Apol9a, Apol9a protein, Mus musculus

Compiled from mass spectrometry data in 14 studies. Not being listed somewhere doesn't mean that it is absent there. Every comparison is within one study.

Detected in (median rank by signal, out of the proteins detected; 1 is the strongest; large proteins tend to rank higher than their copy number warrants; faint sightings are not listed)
• liver [no. 3500 of 6500 (10 studies, middle half 2900 to 4000)]

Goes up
• hypoxia (10% O2) 24 h vs normoxia — mouse HL-1 cardiomyocyte cells — 1.5x (n=3)
• hypoxia (10% O2) 48 h vs normoxia — mouse HL-1 cardiomyocyte cells — 2.1x (n=3)
• CDAHFD vs regular chow — liver of mice — 1.6x (n=6)
• CGI-58 ASO vs control ASO, both on CDAHFD — liver of mice fed a choline-deficient, L-amino acid-defined, high-fat diet — 1.5x (n=6)
• hepatocyte Tsc1 knockout vs wild type — livers of adult female mice after 24 h fasting — 2.5x (n=4)
• hepatocyte Tsc1 knockout with RagA GTP vs wild type — livers of adult female mice after 24 h fasting — 3x (n=4)
• LPS vs untreated, in ROSA control knockout cells — RAW264.7-Dox-Cas9 mouse macrophage cells with Cas9 induced by doxycycline — 8.7x (n=3)

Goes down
• Zbed6 knockout vs wild type — C2C12 mouse myoblast cells — 2.6x